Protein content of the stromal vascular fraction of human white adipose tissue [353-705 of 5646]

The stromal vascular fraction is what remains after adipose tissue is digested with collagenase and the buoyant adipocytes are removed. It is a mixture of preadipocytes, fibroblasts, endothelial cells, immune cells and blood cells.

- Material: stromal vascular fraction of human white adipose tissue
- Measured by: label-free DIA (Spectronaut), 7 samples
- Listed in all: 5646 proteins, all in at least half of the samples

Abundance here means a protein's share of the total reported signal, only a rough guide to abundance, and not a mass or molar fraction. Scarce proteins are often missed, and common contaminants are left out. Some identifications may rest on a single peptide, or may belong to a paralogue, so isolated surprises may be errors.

| gene | name | share (%) | detected in |
| --- | --- | --- | --- |
| AK1 | Adenylate kinase isoenzyme 1 | 0.042 | 7/7 |
| HNRNPA3 | Heterogeneous nuclear ribonucleoprotein A3 | 0.041 | 7/7 |
| FKBP1A | Peptidyl-prolyl cis-trans isomerase FKBP1A | 0.041 | 7/7 |
| H1-0 | Histone H1.0 | 0.041 | 7/7 |
| MGST3 | Glutathione S-transferase 3, mitochondrial | 0.041 | 7/7 |
| EEF1D | Elongation factor 1-delta | 0.041 | 7/7 |
| ARPC5 | Actin-related protein 2/3 complex subunit 5 | 0.041 | 7/7 |
| RPL26 | Large ribosomal subunit protein uL24 | 0.04 | 7/7 |
| ATP5PB | ATP synthase peripheral stalk subunit b, mitochondrial | 0.04 | 7/7 |
| HP | Haptoglobin | 0.04 | 7/7 |
| COX4I1 | Cytochrome c oxidase subunit 4 isoform 1, mitochondrial | 0.04 | 7/7 |
| EIF5A | Eukaryotic translation initiation factor 5A-1 | 0.04 | 7/7 |
| OR1M1 | Olfactory receptor 1M1 | 0.04 | 7/7 |
| HLA-DRB1 | HLA class II histocompatibility antigen, DRB1 beta chain | 0.04 | 7/7 |
| HLA-A | HLA class I histocompatibility antigen, A alpha chain | 0.039 | 7/7 |
| TMA7B/TMA7 | Translation machinery-associated protein 7B | 0.039 | 7/7 |
| CORO1A | Coronin-1A | 0.039 | 7/7 |
| AK2 | Adenylate kinase 2, mitochondrial | 0.039 | 7/7 |
| APOM | Apolipoprotein M | 0.039 | 7/7 |
| SQOR | Sulfide:quinone oxidoreductase, mitochondrial | 0.039 | 7/7 |
| DPYSL3 | Dihydropyrimidinase-related protein 3 | 0.039 | 7/7 |
| COX6B1 | Cytochrome c oxidase subunit 6B1 | 0.039 | 7/7 |
| UBE2V1 | Ubiquitin-conjugating enzyme E2 variant 1 | 0.039 | 7/7 |
| CTSZ | Cathepsin Z | 0.039 | 7/7 |
| YWHAQ | 14-3-3 protein theta | 0.039 | 7/7 |
| GNB1 | Guanine nucleotide-binding protein G(I)/G(S)/G(T) subunit beta-1 | 0.039 | 6/7 |
| GSTO1 | Glutathione S-transferase omega-1 | 0.039 | 7/7 |
| RPSA | Small ribosomal subunit protein uS2 | 0.038 | 7/7 |
| RPS13 | Small ribosomal subunit protein uS15 | 0.038 | 7/7 |
| APEX1 | DNA repair nuclease/redox regulator APEX1 | 0.038 | 7/7 |
| AMBP | Protein AMBP | 0.038 | 7/7 |
| COTL1 | Coactosin-like protein | 0.038 | 7/7 |
| ITGA2B | Integrin alpha-IIb | 0.037 | 7/7 |
| RPS27 | Small ribosomal subunit protein eS27 | 0.037 | 7/7 |
| H2AZ1/H2AZ2 | Histone H2A.Z | 0.037 | 7/7 |
| CAP1 | Adenylyl cyclase-associated protein 1 | 0.037 | 7/7 |
| ATP2B1 | Plasma membrane calcium-transporting ATPase 1 | 0.037 | 7/7 |
| NAGK | N-acetyl-D-glucosamine kinase | 0.037 | 7/7 |
| FOLR2 | Folate receptor beta | 0.037 | 7/7 |
| ATP5MG | ATP synthase F(0) complex subunit g, mitochondrial | 0.037 | 7/7 |
| RETN | Resistin | 0.037 | 7/7 |
| SAMHD1 | Deoxynucleoside triphosphate triphosphohydrolase SAMHD1 | 0.037 | 7/7 |
| NPM1 | Nucleophosmin | 0.036 | 7/7 |
| MT-CO2 | Cytochrome c oxidase subunit 2 | 0.036 | 7/7 |
| CCT6A | T-complex protein 1 subunit zeta | 0.036 | 7/7 |
| UQCRC2 | Cytochrome b-c1 complex subunit 2, mitochondrial | 0.036 | 7/7 |
| APOC3 | Apolipoprotein C-III | 0.036 | 7/7 |
| MYL9 | Myosin regulatory light polypeptide 9 | 0.036 | 7/7 |
| NDUFA4 | Cytochrome c oxidase subunit NDUFA4 | 0.036 | 7/7 |
| FABP5 | Fatty acid-binding protein 5 | 0.035 | 7/7 |
| RPL7A | Large ribosomal subunit protein eL8 | 0.035 | 7/7 |
| SEPTIN11 | Septin-11 | 0.035 | 7/7 |
| TPT1 | Translationally-controlled tumor protein | 0.035 | 7/7 |
| SUMO3 | Small ubiquitin-related modifier 3 | 0.035 | 7/7 |
| GNAS | Guanine nucleotide-binding protein G(s) subunit alpha isoforms short | 0.035 | 7/7 |
| CSTB | Cystatin-B | 0.035 | 7/7 |
| ITGA1 | Integrin alpha-1 | 0.035 | 7/7 |
| DDT | D-dopachrome decarboxylase | 0.035 | 7/7 |
| UBA3 | NEDD8-activating enzyme E1 catalytic subunit | 0.035 | 7/7 |
| DYNC2H1 | Cytoplasmic dynein 2 heavy chain 1 | 0.035 | 7/7 |
| KPNB1 | Importin subunit beta-1 | 0.035 | 7/7 |
| GPX1 | Glutathione peroxidase 1 | 0.035 | 7/7 |
| SLC25A24 | Mitochondrial adenyl nucleotide antiporter SLC25A24 | 0.034 | 7/7 |
| MYL1/MYL3 | Myosin light chain 1/3, skeletal muscle isoform | 0.034 | 7/7 |
| ATP5MK | ATP synthase F(0) complex subunit k, mitochondrial | 0.034 | 7/7 |
| HSD17B4 | Peroxisomal multifunctional enzyme type 2 | 0.034 | 7/7 |
| SH3BGRL3 | SH3 domain-binding glutamic acid-rich-like protein 3 | 0.034 | 7/7 |
| PARK7 | Parkinson disease protein 7 | 0.034 | 7/7 |
| ERAP1 | Endoplasmic reticulum aminopeptidase 1 | 0.034 | 7/7 |
| NDUFV1 | NADH dehydrogenase [ubiquinone] flavoprotein 1, mitochondrial | 0.034 | 7/7 |
| CLC | Galectin-10 | 0.033 | 6/7 |
| PABPC1 | Polyadenylate-binding protein 1 | 0.033 | 7/7 |
| B2M | Beta-2-microglobulin | 0.033 | 7/7 |
| ACTR2 | Actin-related protein 2 | 0.033 | 7/7 |
| DHX9 | ATP-dependent RNA helicase A | 0.033 | 7/7 |
| ADH5 | Alcohol dehydrogenase class-3 | 0.033 | 7/7 |
| NCL | Nucleolin | 0.032 | 7/7 |
| COL1A1 | Collagen alpha-1(I) chain | 0.032 | 7/7 |
| TAGLN | Transgelin | 0.032 | 7/7 |
| COPA | Coatomer subunit alpha | 0.032 | 7/7 |
| LMNB1 | Lamin-B1 | 0.032 | 7/7 |
| RPL9 | Large ribosomal subunit protein uL6 | 0.032 | 7/7 |
| SYNGR2 | Synaptogyrin-2 | 0.032 | 7/7 |
| PAFAH1B2 | Platelet-activating factor acetylhydrolase IB subunit alpha2 | 0.032 | 7/7 |
| COX5B | Cytochrome c oxidase subunit 5B, mitochondrial | 0.032 | 7/7 |
| GSTP1 | Glutathione S-transferase P | 0.032 | 7/7 |
| RPL15 | Large ribosomal subunit protein eL15 | 0.031 | 7/7 |
| SDHB | Succinate dehydrogenase [ubiquinone] iron-sulfur subunit, mitochondrial | 0.031 | 7/7 |
| ITGB3 | Integrin beta-3 | 0.031 | 7/7 |
| ST13 | Hsc70-interacting protein | 0.031 | 7/7 |
| SERPINH1 | Serpin H1 | 0.031 | 7/7 |
| SSBP1 | Single-stranded DNA-binding protein, mitochondrial | 0.031 | 7/7 |
| RPS12 | Small ribosomal subunit protein eS12 | 0.031 | 7/7 |
| DMTN | Dematin | 0.031 | 7/7 |
| PSMD2 | 26S proteasome non-ATPase regulatory subunit 2 | 0.031 | 7/7 |
| UBAC2 | Ubiquitin-associated domain-containing protein 2 | 0.031 | 7/7 |
| TUBA8 | Tubulin alpha-8 chain | 0.03 | 7/7 |
| GPI | Glucose-6-phosphate isomerase | 0.03 | 7/7 |
| EMP3 | Epithelial membrane protein 3 | 0.03 | 7/7 |
| PDCD6IP | Programmed cell death 6-interacting protein | 0.03 | 7/7 |
| PPP2CB/PPP2CA | Serine/threonine-protein phosphatase 2A catalytic subunit beta isoform | 0.03 | 7/7 |
| LGALS3BP | Galectin-3-binding protein | 0.03 | 7/7 |
| UQCRFS1 | Cytochrome b-c1 complex subunit Rieske, mitochondrial | 0.03 | 7/7 |
| MYOF | Myoferlin | 0.03 | 7/7 |
| CPA3 | Mast cell carboxypeptidase A | 0.03 | 7/7 |
| BCAP31 | B-cell receptor-associated protein 31 | 0.03 | 7/7 |
| RPS18 | Small ribosomal subunit protein uS13 | 0.03 | 7/7 |
| PEBP1 | Phosphatidylethanolamine-binding protein 1 | 0.03 | 7/7 |
| PRDX4 | Peroxiredoxin-4 | 0.03 | 7/7 |
| GLO1 | Lactoylglutathione lyase | 0.03 | 7/7 |
| PSMA7 | Proteasome subunit alpha type-7 | 0.03 | 7/7 |
| IARS2 | Isoleucine--tRNA ligase, mitochondrial | 0.03 | 7/7 |
| SRI | Sorcin | 0.029 | 7/7 |
| SFXN3 | Sideroflexin-3 | 0.029 | 7/7 |
| SSR4 | Translocon-associated protein subunit delta | 0.029 | 7/7 |
| SNX3 | Sorting nexin-3 | 0.029 | 7/7 |
| PYGB | Glycogen phosphorylase, brain form | 0.029 | 7/7 |
| PTMS | Parathymosin | 0.029 | 7/7 |
| IDH1 | Isocitrate dehydrogenase [NADP] cytoplasmic | 0.029 | 7/7 |
| CDC42 | Cell division control protein 42 homolog | 0.029 | 7/7 |
| GNA11 | Guanine nucleotide-binding protein subunit alpha-11 | 0.029 | 7/7 |
| RPS6 | Small ribosomal subunit protein eS6 | 0.029 | 7/7 |
| UQCRC1 | Cytochrome b-c1 complex subunit 1, mitochondrial | 0.028 | 7/7 |
| NRM | Nurim | 0.028 | 7/7 |
| ACOT1 | Acyl-coenzyme A thioesterase 1 | 0.028 | 7/7 |
| DLAT | Dihydrolipoyllysine-residue acetyltransferase component of pyruvate dehydrogenase complex, mitochondrial | 0.028 | 7/7 |
| CALD1 | Caldesmon | 0.028 | 7/7 |
| SERPINC1 | Antithrombin-III | 0.028 | 7/7 |
| TMEM109 | Voltage-gated monoatomic cation channel TMEM109 | 0.028 | 7/7 |
| PRDX2 | Peroxiredoxin-2 | 0.028 | 7/7 |
| SAR1B | Small COPII coat GTPase SAR1B | 0.028 | 7/7 |
| NDUFS1 | NADH-ubiquinone oxidoreductase 75 kDa subunit, mitochondrial | 0.028 | 7/7 |
| ESYT1 | Extended synaptotagmin-1 | 0.028 | 7/7 |
| PRPF38A | Pre-mRNA-splicing factor 38A | 0.028 | 7/7 |
| RAD23A | UV excision repair protein RAD23 homolog A | 0.028 | 7/7 |
| FERMT3 | Fermitin family homolog 3 | 0.028 | 7/7 |
| RALB | Ras-related protein Ral-B | 0.028 | 7/7 |
| DTD2 | D-aminoacyl-tRNA deacylase 2 | 0.028 | 7/7 |
| TMED10 | Transmembrane emp24 domain-containing protein 10 | 0.028 | 7/7 |
| SND1 | Staphylococcal nuclease domain-containing protein 1 | 0.028 | 7/7 |
| H2BC11/H2BC17/H2BC3/… | Histone H2B type 1-J | 0.028 | 7/7 |
| BST2 | Bone marrow stromal antigen 2 | 0.028 | 7/7 |
| BPGM | Bisphosphoglycerate mutase | 0.028 | 7/7 |
| LASP1 | LIM and SH3 domain protein 1 | 0.028 | 7/7 |
| PRG3 | Proteoglycan 3 | 0.028 | 6/7 |
| TLN2 | Talin-2 | 0.028 | 7/7 |
| CAPZB | F-actin-capping protein subunit beta | 0.027 | 7/7 |
| PDIA4 | Protein disulfide-isomerase A4 | 0.027 | 7/7 |
| DDX5 | Probable ATP-dependent RNA helicase DDX5 | 0.027 | 7/7 |
| AK3 | GTP:AMP phosphotransferase AK3, mitochondrial | 0.027 | 7/7 |
| NUTF2 | Nuclear transport factor 2 | 0.027 | 7/7 |
| UGGT1 | UDP-glucose:glycoprotein glucosyltransferase 1 | 0.027 | 7/7 |
| PSMA5 | Proteasome subunit alpha type-5 | 0.027 | 7/7 |
| CAPZA1 | F-actin-capping protein subunit alpha-1 | 0.027 | 7/7 |
| SRSF1 | Serine/arginine-rich splicing factor 1 | 0.027 | 7/7 |
| LSP1 | Lymphocyte-specific protein 1 | 0.027 | 7/7 |
| RPLP2 | Large ribosomal subunit protein P2 | 0.027 | 7/7 |
| CYB5A | Cytochrome b5 | 0.026 | 7/7 |
| ANK1 | Ankyrin-1 | 0.026 | 7/7 |
| TPD52L2 | Tumor protein D54 | 0.026 | 7/7 |
| CAST | Calpastatin | 0.026 | 7/7 |
| COL5A2 | Collagen alpha-2(V) chain | 0.026 | 7/7 |
| ERLIN2 | Erlin-2 | 0.026 | 7/7 |
| PSMD3 | 26S proteasome non-ATPase regulatory subunit 3 | 0.026 | 7/7 |
| LANCL1 | Glutathione S-transferase LANCL1 | 0.026 | 7/7 |
| DAD1 | Dolichyl-diphosphooligosaccharide--protein glycosyltransferase subunit DAD1 | 0.026 | 7/7 |
| ARHGAP1 | Rho GTPase-activating protein 1 | 0.026 | 7/7 |
| COL2A1 | Collagen alpha-1(II) chain | 0.026 | 7/7 |
| EHD4 | EH domain-containing protein 4 | 0.026 | 7/7 |
| TENM3 | Teneurin-3 | 0.026 | 6/7 |
| ETFA | Electron transfer flavoprotein subunit alpha, mitochondrial | 0.026 | 7/7 |
| EHD1 | EH domain-containing protein 1 | 0.026 | 7/7 |
| COX6C | Cytochrome c oxidase subunit 6C | 0.026 | 7/7 |
| RHD | Blood group Rh(D) polypeptide | 0.026 | 7/7 |
| HNRNPR | Heterogeneous nuclear ribonucleoprotein R | 0.026 | 7/7 |
| RALY | RNA-binding protein Raly | 0.026 | 7/7 |
| PML | Protein PML | 0.026 | 7/7 |
| BLVRA | Biliverdin reductase A | 0.025 | 7/7 |
| GBE1 | 1,4-alpha-glucan-branching enzyme | 0.025 | 7/7 |
| ANXA13 | Annexin A13 | 0.025 | 7/7 |
| AP2S1 | AP-2 complex subunit sigma | 0.025 | 7/7 |
| RPS15A | Small ribosomal subunit protein uS8 | 0.025 | 7/7 |
| GYPC | Glycophorin-C | 0.025 | 7/7 |
| MGST2 | Microsomal glutathione S-transferase 2 | 0.025 | 7/7 |
| CCT7 | T-complex protein 1 subunit eta | 0.025 | 7/7 |
| ECHS1 | Enoyl-CoA hydratase, mitochondrial | 0.025 | 7/7 |
| MPP1 | 55 kDa erythrocyte membrane protein | 0.025 | 7/7 |
| RPL30 | Large ribosomal subunit protein eL30 | 0.025 | 6/7 |
| RPS27L | Ribosomal protein eS27-like | 0.025 | 7/7 |
| TUBB2A | Tubulin beta-2A chain | 0.025 | 7/7 |
| SUCLA2 | Succinate--CoA ligase [ADP-forming] subunit beta, mitochondrial | 0.025 | 7/7 |
| COX7A1 | Cytochrome c oxidase subunit 7A1, mitochondrial | 0.025 | 7/7 |
| CCT3 | T-complex protein 1 subunit gamma | 0.025 | 7/7 |
| MRC1 | Macrophage mannose receptor 1 | 0.025 | 7/7 |
| SEC11A | Signal peptidase complex catalytic subunit SEC11A | 0.025 | 7/7 |
| TNS1 | Isoform of Q9HBL0, Tensin-1 | 0.024 | 7/7 |
| VAT1 | Synaptic vesicle membrane protein VAT-1 homolog | 0.024 | 7/7 |
| EPX | Eosinophil peroxidase | 0.024 | 7/7 |
| CD59 | CD59 glycoprotein | 0.024 | 7/7 |
| RPL38 | Large ribosomal subunit protein eL38 | 0.024 | 7/7 |
| CRYAB | Alpha-crystallin B chain | 0.024 | 7/7 |
| CAND1 | Cullin-associated NEDD8-dissociated protein 1 | 0.024 | 7/7 |
| APCS | Serum amyloid P-component | 0.024 | 7/7 |
| HEXA | Beta-hexosaminidase subunit alpha | 0.024 | 7/7 |
| SUB1 | Activated RNA polymerase II transcriptional coactivator p15 | 0.024 | 7/7 |
| ARL6IP1 | ADP-ribosylation factor-like protein 6-interacting protein 1 | 0.024 | 7/7 |
| UBA1 | Ubiquitin-like modifier-activating enzyme 1 | 0.024 | 7/7 |
| AK5 | Adenylate kinase isoenzyme 5 | 0.024 | 7/7 |
| COPG1 | Coatomer subunit gamma-1 | 0.024 | 7/7 |
| YWHAG | 14-3-3 protein gamma | 0.024 | 7/7 |
| OGN | Mimecan | 0.024 | 7/7 |
| F2 | Prothrombin | 0.023 | 7/7 |
| SNRPD2 | Small nuclear ribonucleoprotein Sm D2 | 0.023 | 7/7 |
| OGDH | 2-oxoglutarate dehydrogenase complex component E1 | 0.023 | 7/7 |
| FH | Fumarate hydratase, mitochondrial | 0.023 | 7/7 |
| ERP44 | Endoplasmic reticulum resident protein 44 | 0.023 | 7/7 |
| CKAP4 | Cytoskeleton-associated protein 4 | 0.023 | 7/7 |
| MYADM | Myeloid-associated differentiation marker | 0.023 | 7/7 |
| PTGES3 | Prostaglandin E synthase 3 | 0.023 | 7/7 |
| PSMC1 | 26S proteasome regulatory subunit 4 | 0.023 | 7/7 |
| DPT | Dermatopontin | 0.023 | 7/7 |
| AKR1B1 | Aldo-keto reductase family 1 member B1 | 0.023 | 7/7 |
| FLOT2 | Flotillin-2 | 0.023 | 7/7 |
| PPP3CA | Protein phosphatase 3 catalytic subunit alpha | 0.023 | 7/7 |
| APOC1 | Apolipoprotein C-I | 0.023 | 7/7 |
| HLA-DQA1 | HLA class II histocompatibility antigen, DQ alpha 1 chain | 0.023 | 6/7 |
| ATP5F1D | ATP synthase F(1) complex subunit delta, mitochondrial | 0.023 | 7/7 |
| RRAS | Ras-related protein R-Ras | 0.023 | 7/7 |
| ITGA7 | Integrin alpha-7 | 0.023 | 7/7 |
| PDE4D | 3',5'-cyclic-AMP phosphodiesterase 4D | 0.023 | 7/7 |
| MYH11 | Myosin-11 | 0.023 | 7/7 |
| HYOU1 | Hypoxia up-regulated protein 1 | 0.023 | 7/7 |
| ARAP3 | Arf-GAP with Rho-GAP domain, ANK repeat and PH domain-containing protein 3 | 0.022 | 6/7 |
| EPB42 | Protein 4.2 | 0.022 | 7/7 |
| CD81 | CD81 antigen | 0.022 | 7/7 |
| SNRPD3 | Small nuclear ribonucleoprotein Sm D3 | 0.022 | 7/7 |
| RPL8 | Large ribosomal subunit protein uL2 | 0.022 | 7/7 |
| ACSL1 | Long-chain-fatty-acid--CoA ligase 1 | 0.022 | 7/7 |
| LAMB2 | Laminin subunit beta-2 | 0.022 | 7/7 |
| H6PD | GDH/6PGL endoplasmic bifunctional protein | 0.022 | 7/7 |
| PADI4 | Protein-arginine deiminase type-4 | 0.022 | 7/7 |
| TMX4 | Thioredoxin-related transmembrane protein 4 | 0.022 | 7/7 |
| HNRNPM | Heterogeneous nuclear ribonucleoprotein M | 0.022 | 7/7 |
| HK1 | Hexokinase-1 | 0.022 | 7/7 |
| GET3 | ATPase GET3 | 0.022 | 7/7 |
| SH3BGRL | Adapter SH3BGRL | 0.022 | 7/7 |
| NIPSNAP3A | Protein NipSnap homolog 3A | 0.022 | 7/7 |
| ENO3 | Beta-enolase | 0.022 | 7/7 |
| PTPA | Serine/threonine-protein phosphatase 2A activator | 0.022 | 7/7 |
| TGM2 | Protein-glutamine gamma-glutamyltransferase 2 | 0.022 | 7/7 |
| CCT4 | T-complex protein 1 subunit delta | 0.021 | 7/7 |
| SPTA1 | Spectrin alpha chain, erythrocytic 1 | 0.021 | 7/7 |
| OTUB1 | Ubiquitin thioesterase OTUB1 | 0.021 | 7/7 |
| SFPQ | Splicing factor, proline- and glutamine-rich | 0.021 | 7/7 |
| ATP5MJ | ATP synthase F(0) complex subunit j, mitochondrial | 0.021 | 7/7 |
| UBE2I | SUMO-conjugating enzyme UBC9 | 0.021 | 7/7 |
| AGPAT2 | 1-acyl-sn-glycerol-3-phosphate acyltransferase beta | 0.021 | 7/7 |
| PPP2R1A | Serine/threonine-protein phosphatase 2A 65 kDa regulatory subunit A alpha isoform | 0.021 | 7/7 |
| C4A | Complement C4-A | 0.021 | 7/7 |
| RPL13A | Large ribosomal subunit protein uL13 | 0.021 | 7/7 |
| ECI1 | Enoyl-CoA delta isomerase 1, mitochondrial | 0.021 | 7/7 |
| ADH1C | Alcohol dehydrogenase 1C | 0.021 | 7/7 |
| GNG2 | Guanine nucleotide-binding protein G(I)/G(S)/G(O) subunit gamma-2 | 0.021 | 6/7 |
| RPL10 | Large ribosomal subunit protein uL16 | 0.021 | 7/7 |
| RPL11 | Large ribosomal subunit protein uL5 | 0.021 | 7/7 |
| POTEJ | POTE ankyrin domain family member J | 0.021 | 7/7 |
| APOH | Beta-2-glycoprotein 1 | 0.021 | 7/7 |
| SNU13 | Isoform of P55769, Ribonucloprotein | 0.021 | 7/7 |
| ZYX | Zyxin | 0.021 | 7/7 |
| DCN | Decorin | 0.021 | 7/7 |
| ADIRF | Adipogenesis regulatory factor | 0.021 | 7/7 |
| ABCC3 | ATP-binding cassette sub-family C member 3 | 0.021 | 7/7 |
| CAV2 | Caveolin-2 | 0.021 | 7/7 |
| LTA4H | Leukotriene A-4 hydrolase | 0.021 | 7/7 |
| RAB27A | Ras-related protein Rab-27A | 0.021 | 7/7 |
| RETSAT | All-trans-retinol 13,14-reductase | 0.021 | 7/7 |
| GHDC | GH3 domain-containing protein | 0.021 | 7/7 |
| SLC25A12 | Electrogenic aspartate/glutamate antiporter SLC25A12, mitochondrial | 0.021 | 7/7 |
| ENSEMBL:ENSBTAP00000018574 | taurus) 55 kDa protein | 0.021 | 7/7 |
| RPS8 | Small ribosomal subunit protein eS8 | 0.021 | 7/7 |
| MYO1B | Unconventional myosin-Ib | 0.02 | 7/7 |
| TUBB1 | Tubulin beta-1 chain | 0.02 | 7/7 |
| CAPG | Macrophage-capping protein | 0.02 | 7/7 |
| PLSCR4 | Phospholipid scramblase 4 | 0.02 | 6/7 |
| PDHB | Pyruvate dehydrogenase E1 component subunit beta, mitochondrial | 0.02 | 7/7 |
| ARF6 | ADP-ribosylation factor 6 | 0.02 | 7/7 |
| PSMA4 | Proteasome subunit alpha type-4 | 0.02 | 7/7 |
| MESD | LRP chaperone MESD | 0.02 | 7/7 |
| DDX1 | ATP-dependent RNA helicase DDX1 | 0.02 | 7/7 |
| HSPA4 | Heat shock 70 kDa protein 4 | 0.02 | 7/7 |
| RAB14 | Ras-related protein Rab-14 | 0.02 | 7/7 |
| CYC1 | Cytochrome c1, heme protein, mitochondrial | 0.02 | 7/7 |
| DNM2 | Dynamin-2 | 0.02 | 7/7 |
| NSF | Vesicle-fusing ATPase | 0.02 | 7/7 |
| TUBB4B | Tubulin beta-4B chain | 0.02 | 7/7 |
| DHRS7 | Dehydrogenase/reductase SDR family member 7 | 0.02 | 7/7 |
| HNRNPUL2 | Heterogeneous nuclear ribonucleoprotein U-like protein 2 | 0.02 | 7/7 |
| PSMD5 | 26S proteasome non-ATPase regulatory subunit 5 | 0.02 | 7/7 |
| NPEPPS | Puromycin-sensitive aminopeptidase | 0.02 | 7/7 |
| APRT | Adenine phosphoribosyltransferase | 0.02 | 7/7 |
| USP5 | Ubiquitin carboxyl-terminal hydrolase 5 | 0.02 | 7/7 |
| GIMAP1 | GTPase IMAP family member 1 | 0.02 | 7/7 |
| TXN | Thioredoxin | 0.02 | 7/7 |
| ATP1A1 | Sodium/potassium-transporting ATPase subunit alpha-1 | 0.02 | 7/7 |
| GSTK1 | Glutathione S-transferase kappa 1 | 0.02 | 7/7 |
| ADAM7 | Disintegrin and metalloproteinase domain-containing protein 7 | 0.02 | 7/7 |
| ACADM | Medium-chain specific acyl-CoA dehydrogenase, mitochondrial | 0.02 | 7/7 |
| HMGB2 | High mobility group protein B2 | 0.02 | 7/7 |
| RPN2 | Dolichyl-diphosphooligosaccharide--protein glycosyltransferase subunit 2 | 0.019 | 7/7 |
| SRSF7 | Serine/arginine-rich splicing factor 7 | 0.019 | 7/7 |
| EFEMP1 | EGF-containing fibulin-like extracellular matrix protein 1 | 0.019 | 7/7 |
| U2AF1 | Splicing factor U2AF 35 kDa subunit | 0.019 | 7/7 |
| ERO1A | ERO1-like protein alpha | 0.019 | 7/7 |
| ENTPD8 | Ectonucleoside triphosphate diphosphohydrolase 8 | 0.019 | 7/7 |
| CYBB | NADPH oxidase 2 | 0.019 | 7/7 |
| COX7B | Cytochrome c oxidase subunit 7B, mitochondrial | 0.019 | 7/7 |
| ANP32B | Acidic leucine-rich nuclear phosphoprotein 32 family member B | 0.019 | 7/7 |
| RPL35A | Large ribosomal subunit protein eL33 | 0.019 | 7/7 |
| AP2B1 | AP-2 complex subunit beta | 0.019 | 7/7 |
| KHSRP | Far upstream element-binding protein 2 | 0.019 | 7/7 |
| GCA | Grancalcin | 0.019 | 7/7 |
| MAL2 | Protein MAL2 | 0.019 | 7/7 |
| BPI | Bactericidal permeability-increasing protein | 0.019 | 7/7 |
| SNRPE | Small nuclear ribonucleoprotein E | 0.019 | 7/7 |
| RCN3 | Reticulocalbin-3 | 0.019 | 7/7 |
| PSMC2 | 26S proteasome regulatory subunit 7 | 0.019 | 7/7 |
| VDAC3 | Non-selective voltage-gated ion channel VDAC3 | 0.019 | 7/7 |
| PJA2 | E3 ubiquitin-protein ligase Praja-2 | 0.019 | 5/7 |
| PPA2 | Inorganic pyrophosphatase 2, mitochondrial | 0.019 | 7/7 |
| EIF3C | Eukaryotic translation initiation factor 3 subunit C | 0.019 | 7/7 |
| LPP | Lipoma-preferred partner | 0.019 | 7/7 |
| AHCY | Adenosylhomocysteinase | 0.019 | 7/7 |
| SLC25A11 | Mitochondrial 2-oxoglutarate/malate carrier protein | 0.019 | 7/7 |
| PHKA1 | Phosphorylase b kinase regulatory subunit alpha, skeletal muscle isoform | 0.019 | 6/7 |
| RAP2A | Ras-related protein Rap-2a | 0.019 | 7/7 |
| TCP1 | T-complex protein 1 subunit alpha | 0.019 | 7/7 |
| DEK | Protein DEK | 0.019 | 7/7 |
| HMGN4 | High mobility group nucleosome-binding domain-containing protein 4 | 0.019 | 7/7 |
| SCP2 | Sterol carrier protein 2 | 0.019 | 7/7 |
| NARS1 | Asparagine--tRNA ligase, cytoplasmic | 0.019 | 6/7 |
| TMED5 | Transmembrane emp24 domain-containing protein 5 | 0.019 | 7/7 |
| PGM2 | Phosphopentomutase | 0.019 | 7/7 |
| CLTB | Clathrin light chain B | 0.019 | 7/7 |
| SMIM1 | Small integral membrane protein 1 | 0.019 | 7/7 |
| ATP6V0D1 | V-type proton ATPase subunit d 1 | 0.018 | 7/7 |
| PLD3 | 5'-3' exonuclease PLD3 | 0.018 | 7/7 |
| RANBP1 | Ran-specific GTPase-activating protein | 0.018 | 7/7 |
| SDHC | Succinate dehydrogenase cytochrome b560 subunit, mitochondrial | 0.018 | 7/7 |
| DDB1 | DNA damage-binding protein 1 | 0.018 | 7/7 |
| SEPTIN3 | Neuronal-specific septin-3 | 0.018 | 7/7 |
| RDH5 | Retinol dehydrogenase 5 | 0.018 | 7/7 |
| COPB2 | Coatomer subunit beta' | 0.018 | 7/7 |
| PCBP2 | Poly(rC)-binding protein 2 | 0.018 | 7/7 |